# CAV3, Caveolin-3, Sus scrofa

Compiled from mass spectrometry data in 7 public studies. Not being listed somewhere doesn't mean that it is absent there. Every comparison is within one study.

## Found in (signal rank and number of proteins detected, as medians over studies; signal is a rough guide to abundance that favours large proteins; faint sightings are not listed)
• longissimus dorsi muscle: rank 520 of 5100 (1 study)
• heart left ventricle: rank 430 of 2400 (2 studies, 400 to 460)
• heart: rank 450 of 1300 (2 studies, 380 to 520)
• skeletal muscle: rank 610 of 1800 (2 studies, 430 to 800)
• skeletal muscle (thigh): rank 640 of 1700 (1 study)
• skeletal muscle: rank 450 of 780 (1 study)
• biceps femoris muscle: rank 530 of 910 (1 study)
• skeletal muscle (upper arm): rank 710 of 1600 (1 study)
• heart: rank 820 of 1400 (1 study)

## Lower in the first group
• 6 months vs 0 months old, large-body Lijiang pigs [longissimus dorsi muscle of large-body Lijiang pigs]: 3.7x (n=3)